**PE P-18:0_22:4**

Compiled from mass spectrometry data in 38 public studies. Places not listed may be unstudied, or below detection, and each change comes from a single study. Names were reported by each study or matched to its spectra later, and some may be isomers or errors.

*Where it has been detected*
• liver (Mus musculus) | 5 studies
• blood plasma (Homo sapiens) | 4 studies
• blood plasma (Mus musculus) | 3 studies
• brain (Mus musculus) | 2 studies
• ear skin (Mus musculus) | 2 studies
• skeletal muscle (Danio rerio) | 1 study
• HEK293 cells (Homo sapiens) | 1 study
• dried blood spots (Homo sapiens) | 1 study
• blood serum (Homo sapiens) | 1 study
• subcutaneous adipose tissue (Homo sapiens) | 1 study
• visceral adipose tissue (Homo sapiens) | 1 study
• superior frontal grey matter (Homo sapiens) | 1 study
• superior frontal white matter (Homo sapiens) | 1 study
• superior parietal grey matter (Homo sapiens) | 1 study
• superior parietal white matter (Homo sapiens) | 1 study
• A375 cells (Homo sapiens) | 1 study
• hippocampus (Homo sapiens) | 1 study
• umbilical cord blood plasma (Homo sapiens) | 1 study
• HCT116 spheroids (Homo sapiens) | 1 study
• HT-29 spheroids (Homo sapiens) | 1 study
• aortic valve (Homo sapiens) | 1 study
• U2OS cells (Homo sapiens) | 1 study
• MCF-7 cells (Homo sapiens) | 1 study
• T-47D cells (Homo sapiens) | 1 study
• A549 cells (Homo sapiens) | 1 study
• MIA PaCa-2 cells (Homo sapiens) | 1 study
• HT-1080 cells (Homo sapiens) | 1 study
• brain (Mesocricetus auratus) | 1 study
• adrenal gland (Mus musculus) | 1 study
• brown adipose tissue (Mus musculus) | 1 study
• eye (Mus musculus) | 1 study
• small intestine (Mus musculus) | 1 study
• heart (Mus musculus) | 1 study
• optic nerve (Mus musculus) | 1 study
• bone marrow-derived macrophages (Mus musculus) | 1 study
• embryonic fibroblasts (Mus musculus) | 1 study
• heart ventricle (Mus musculus) | 1 study
• liver tumor (Mus musculus) | 1 study
• CD8+ T cells (Mus musculus) | 1 study
• mPDAC1 cells (Mus musculus) | 1 study
• pancreatic cancer cells (Mus musculus) | 1 study
• spleen (Myotis lucifugus) | 1 study
• spleen (Myotis lucifugus with Pseudogymnoascus destructans) | 1 study
• white adipose tissue (Myotis lucifugus) | 1 study

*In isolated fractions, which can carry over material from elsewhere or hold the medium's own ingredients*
• skeletal muscle, mitochondria (Homo sapiens) | 1 study
• heart, mitochondria (Mus musculus) | 1 study
• kidney cortex, mitochondria (Rattus norvegicus) | 1 study

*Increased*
• dnPI3K transgene (homozygous) vs non-transgenic, females, in atria of approximately 20-week-old female FVB/N mice: 1.7x (n=10)
• dnPI3K transgene (homozygous) vs non-transgenic, males, in atria of approximately 20-week-old male FVB/N mice: 1.6x (n=7)
• acetylated LDL preload vs untreated, in bone marrow-derived macrophages from male C57BL/6J mice: 1.6x (n=4)
• TLR3 ligand (48 h) vs untreated, in bone marrow-derived macrophages from male C57BL/6J mice: 2x (n=4)
• TLR4 ligand (48 h) vs untreated, in bone marrow-derived macrophages from male C57BL/6J mice: 1.7x (n=4)
• TLR3 ligand (24 h) vs untreated, in bone marrow-derived macrophages differentiated in culture from C57BL/6J mice: 1.7x (n=4)
• TLR4 ligand (24 h) vs untreated, in bone marrow-derived macrophages differentiated in culture from C57BL/6J mice: 1.6x (n=4)
• TLR3 ligand (48 h) vs untreated, in bone marrow-derived macrophages differentiated in culture from C57BL/6J mice: 1.7x (n=4)
• TLR4 ligand (48 h) vs untreated, in bone marrow-derived macrophages differentiated in culture from C57BL/6J mice: 1.7x (n=4)
• TLR3 ligand (48 h) vs untreated, wild type, in bone marrow-derived macrophages from C57BL/6J mice: 1.6x (n=3)
• TLR3 ligand (48 h) vs untreated, in bone marrow-derived macrophages from C57BL/6J mice: 1.8x (n=4)
• TLR3 ligand vs untreated, in bone marrow-derived macrophages from C57BL/6J mice, wild-type: 2x (n=4)
• Spade vs wild type at 10 weeks, in ear skin of mice at 10 weeks of age: 1.7x (n=3)
• dilated cardiomyopathy vs non-transgenic, both on standard chow, in ventricles of 26-week-old female mice: 1.9x (n=8)
• alkylglycerol diet vs standard chow, in dilated cardiomyopathy, in ventricles of 26-week-old female mice: 1.5x (n=7)
• alkylglycerol diet vs standard chow, in non-transgenic mice, in ventricles of 26-week-old female mice: 1.7x (n=11)
• dilated cardiomyopathy vs non-transgenic, both on standard chow, in ventricles of 26-week-old male mice: 1.8x (n=7)
• giredestrant plus palbociclib (7 days) vs DMSO, in human MCF-7 breast cancer cells: 1.9x (n=4)
• lipid-depleted vs lipid-replete serum, in RPMI, in KrasG12D; Trp53-null mouse pancreatic ductal adenocarcinoma cells (mPDAC1) cultured in RPMI-1640: 2.2x (n=3)
• arginine supplementation (1.149 mM) vs none, in TIFM with lipid-replete serum, in KrasG12D; Trp53-null mouse pancreatic ductal adenocarcinoma cells (mPDAC1) cultured in TIFM supplemented with 1.149 mM arginine vs KrasG12D; Trp53-null mouse pancreatic ductal adenocarcinoma cells (mPDAC1) cultured in TIFM: 1.9x (n=3)
• palbociclib (200 nM, 7 days) vs DMSO, in human T-47D breast cancer cells: 2x (n=4)
• giredestrant plus palbociclib (7 days) vs DMSO, in human T-47D breast cancer cells: 2.1x (n=4)

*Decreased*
• alkylglycerol diet vs standard chow, in dilated cardiomyopathy, in blood plasma of 26-week-old female mice: 2.1x (n=7)
• alkylglycerol diet vs standard chow, in non-transgenic mice, in blood plasma of 26-week-old female mice: 1.7x (n=11)
• alkylglycerol diet vs standard chow, in dilated cardiomyopathy, in blood plasma of 26-week-old male mice: 1.6x (n=8)
• TLR4 ligand (48 h) vs no ligand, both preloaded with acetylated LDL, in bone marrow-derived macrophages from male C57BL/6J mice: 1.9x (n=4)
• TLR4 ligand vs untreated, in IFNAR knockout cells, in bone marrow-derived macrophages from C57BL/6J mice, IFNAR knockout: 1.5x (n=4)
• TLR4 ligand plus interferon-gamma vs untreated, in IFNAR knockout cells, in bone marrow-derived macrophages from C57BL/6J mice, IFNAR knockout: 2.2x (n=4)
• Fads2 knockout vs wild type, in brain of 8-10 week old male C57BL/6J mice: 2.4x (n=3)
• Fads2 knockout vs wild type, in brown adipose tissue of 8-10 week old male C57BL/6J mice: 4.2x (n=3)
• Fads2 knockout vs wild type, in ear skin of 8-10 week old male C57BL/6J mice: 3.2x (n=3)
• Fads2 knockout vs wild type, in eye of 8-10 week old male C57BL/6J mice: 3.3x (n=3)
• Fads2 knockout vs wild type, in liver of 8-10 week old male C57BL/6J mice: 5.1x (n=3)
• Fads2 knockout vs wild type, in small intestine of 8-10 week old male C57BL/6J mice: 6.4x (n=3)